Probable (S)-ureidoglycine aminohydrolase (UGLYAH), Oryza sativa [Q7F1K9]

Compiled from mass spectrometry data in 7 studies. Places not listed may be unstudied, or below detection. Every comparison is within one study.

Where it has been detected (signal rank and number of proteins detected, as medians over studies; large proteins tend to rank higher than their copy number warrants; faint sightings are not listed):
- seed — #1500 of 6000 (1 study)
- leaf (Oryza sativa with Magnaporthe oryzae) — #1200 of 2300 (1 study)
- seedling — #1700 of 4200 (1 study)
- shoot (Oryza sativa with Rhizoctonia solani) — #1800 of 4300 (1 study)
- shoot — #1900 of 4300 (1 study)
- leaf — #3000 of 7500 (5 studies, 970 to 4300)

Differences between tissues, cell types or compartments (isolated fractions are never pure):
- seed vs leaf, in Oryza sativa: 1.6x higher (n=3)